**PSMA6 (Proteasome subunit alpha type), Oryctolagus cuniculus [A0A5F9C295]**

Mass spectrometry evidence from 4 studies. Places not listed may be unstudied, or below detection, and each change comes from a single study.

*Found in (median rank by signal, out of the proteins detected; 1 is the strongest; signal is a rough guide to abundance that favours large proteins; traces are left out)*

* seminal plasma: #180 of 460 (1 study)
* heart left ventricle: #710 of 4300 (1 study)

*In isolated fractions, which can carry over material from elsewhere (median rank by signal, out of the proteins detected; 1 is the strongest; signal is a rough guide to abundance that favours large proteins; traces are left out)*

* brain, extracellular vesicles: #100 of 1600 (1 study)

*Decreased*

* 6 weeks after Schistosoma japonicum infection vs before infection [serum of New Zealand rabbits depleted of albumin and IgG]: 2× (n=3, technical repeats)